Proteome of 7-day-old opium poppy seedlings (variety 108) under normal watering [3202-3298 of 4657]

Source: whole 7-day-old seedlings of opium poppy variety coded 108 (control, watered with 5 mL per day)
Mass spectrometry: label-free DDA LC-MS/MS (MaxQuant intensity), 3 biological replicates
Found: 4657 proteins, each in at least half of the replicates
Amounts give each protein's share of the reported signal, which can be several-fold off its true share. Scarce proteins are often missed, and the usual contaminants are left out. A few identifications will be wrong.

C5167_008983 – FAS1 domain-containing protein: 9.5 ppm
C5167_038011 – Pyruvate dehydrogenase E1 component subunit alpha: 9.5 ppm
C5167_039588 – SGNH_hydro domain-containing protein: 9.5 ppm
C5167_036849 – 5-formyltetrahydrofolate cyclo-ligase: 9.5 ppm
C5167_002058 – Component of oligomeric Golgi complex 4: 9.5 ppm
C5167_051131 – Uncharacterized protein: 9.5 ppm
C5167_023994 – Beta-galactosidase: 9.5 ppm
C5167_005138 – Methenyltetrahydrofolate cyclohydrolase: 9.5 ppm
C5167_032819 – diacylglycerol kinase: 9.5 ppm
C5167_003033 – Methionyl-tRNA synthetase: 9.5 ppm
C5167_010444 – FYVE-type domain-containing protein: 9.5 ppm
C5167_045752 – NHL repeat-containing protein: 9.5 ppm
C5167_008298 – PPM-type phosphatase domain-containing protein: 9.4 ppm
C5167_022437 – Uncharacterized protein: 9.4 ppm
C5167_020648 – AT-hook motif nuclear-localized protein: 9.4 ppm
C5167_005438 – Protein-lysine N-methyltransferase C5167_005438: 9.4 ppm
C5167_048507 – Tubulin beta chain: 9.4 ppm
C5167_049014 – J domain-containing protein: 9.4 ppm
C5167_024200 – BZIP domain-containing protein: 9.4 ppm
C5167_011067 – SAC domain-containing protein: 9.4 ppm
C5167_014091 – Uncharacterized protein: 9.4 ppm
C5167_045749 – Uncharacterized protein: 9.4 ppm
C5167_017693 – Sm domain-containing protein: 9.3 ppm
C5167_034075 – Mechanosensitive ion channel MscS domain-containing protein: 9.3 ppm
C5167_032366 – MI domain-containing protein: 9.3 ppm
C5167_022366 – Peroxidase: 9.3 ppm
C5167_020950 – AAA domain-containing protein: 9.3 ppm
C5167_049498 – ATPase AAA-type core domain-containing protein: 9.3 ppm
C5167_019735 – VHS domain-containing protein: 9.3 ppm
C5167_049324 – AAA domain-containing protein: 9.3 ppm
C5167_002349 – Uncharacterized protein: 9.3 ppm
C5167_022638 – V-SNARE domain-containing protein: 9.3 ppm
C5167_042669 – Multidrug resistance protein: 9.3 ppm
C5167_008771 – CULLIN_2 domain-containing protein: 9.3 ppm
C5167_025974 – Bowman-Birk serine protease inhibitors family domain-containing protein: 9.3 ppm
C5167_033719 – ANK_REP_REGION domain-containing protein: 9.3 ppm
C5167_039202 – Uncharacterized protein: 9.3 ppm
C5167_049252 – Uncharacterized protein: 9.3 ppm
C5167_019289 – Glyco_hydro_38N domain-containing protein: 9.2 ppm
C5167_050333 – MFS domain-containing protein: 9.2 ppm
C5167_033657 – Uncharacterized protein: 9.2 ppm
C5167_032202 – PCI domain-containing protein: 9.2 ppm
C5167_013439 – MORF/ORRM1/DAG-like MORF domain-containing protein: 9.2 ppm
C5167_014845 – Uncharacterized protein: 9.2 ppm
C5167_049433 – Thioredoxin-like protein YLS8: 9.2 ppm
C5167_038900 – (S)-2-hydroxy-acid oxidase: 9.2 ppm
C5167_038799 – Non-specific serine/threonine protein kinase: 9.2 ppm
C5167_046344 – DALR_2 domain-containing protein: 9.2 ppm
C5167_008041 – glutathione transferase: 9.2 ppm
C5167_006344 – Carbamoyl-phosphate synthase (glutamine-hydrolyzing): 9.2 ppm
C5167_050677 – Alpha-galactosidase: 9.2 ppm
C5167_033315 – Glutathione S-transferase 3, mitochondrial: 9.2 ppm
C5167_018727 – PMR5N domain-containing protein: 9.2 ppm
C5167_035586 – Signal recognition particle 9 kDa protein: 9.2 ppm
C5167_022490 – Uncharacterized protein: 9.2 ppm
C5167_008311 – Uncharacterized protein: 9.1 ppm
C5167_050223 – Transmembrane protein 33 homolog: 9.1 ppm
C5167_046059 – Peroxidase: 9.1 ppm
C5167_034279 – MHD domain-containing protein: 9.1 ppm
C5167_050631 – Uncharacterized protein: 9.1 ppm
C5167_014078 – WD_REPEATS_REGION domain-containing protein: 9.1 ppm
C5167_038158 – Subtilisin-like protease SBT1.7: 9.1 ppm
C5167_003185 – Ubiquitinyl hydrolase 1: 9.1 ppm
C5167_011181 – Uncharacterized protein: 9.1 ppm
C5167_002192 – BZIP domain-containing protein: 9.1 ppm
C5167_009490 – ER membrane protein complex subunit 3: 9.1 ppm
C5167_022316 – DEK_C domain-containing protein: 9.1 ppm
C5167_002469 – HMG box domain-containing protein: 9.1 ppm
C5167_034379 – Exocyst subunit Exo70 family protein: 9 ppm
C5167_022917 – K Homology domain-containing protein: 9 ppm
C5167_045216 – SOUL heme-binding protein: 9 ppm
C5167_008199 – PPM-type phosphatase domain-containing protein: 9 ppm
C5167_017089 – Nascent polypeptide-associated complex subunit alpha-like UBA domain-containing protein: 9 ppm
C5167_043427 – Non-specific serine/threonine protein kinase: 9 ppm
C5167_013541 – ATP-dependent Clp protease proteolytic subunit: 9 ppm
C5167_011441 – BED-type domain-containing protein: 9 ppm
C5167_040879 – Uncharacterized protein: 9 ppm
C5167_017668 – Non-specific serine/threonine protein kinase: 9 ppm
C5167_017077 – Acetate/butyrate--CoA ligase AAE7, peroxisomal: 9 ppm
C5167_032777 – Calmodulin-binding protein: 9 ppm
C5167_013752 – Zeaxanthin epoxidase, chloroplastic: 9 ppm
C5167_024092 – Gnk2-homologous domain-containing protein: 9 ppm
C5167_017830 – GBF-interacting protein 1 N-terminal domain-containing protein: 8.9 ppm
C5167_031783 – Glycosyltransferase: 8.9 ppm
C5167_018945 – Calcineurin B-like protein: 8.9 ppm
C5167_032933 – CSN8_PSD8_EIF3K domain-containing protein: 8.9 ppm
C5167_046194 – Transglut_core2 domain-containing protein: 8.9 ppm
C5167_010028 – Calcium-transporting ATPase: 8.9 ppm
C5167_020402 – NPH3 domain-containing protein: 8.9 ppm
C5167_002636 – zf-Tim10_DDP domain-containing protein: 8.9 ppm
C5167_046052 – Thioredoxin domain-containing protein: 8.9 ppm
C5167_018252 – Uncharacterized protein: 8.9 ppm
C5167_037996 – DUF1990 domain-containing protein: 8.8 ppm
C5167_014339 – Methyltransferase type 12 domain-containing protein: 8.8 ppm
C5167_018242 – Beta-galactosidase: 8.8 ppm
C5167_016925 – Reticulon-like protein: 8.8 ppm
C5167_018874 – Rab-GAP TBC domain-containing protein: 8.8 ppm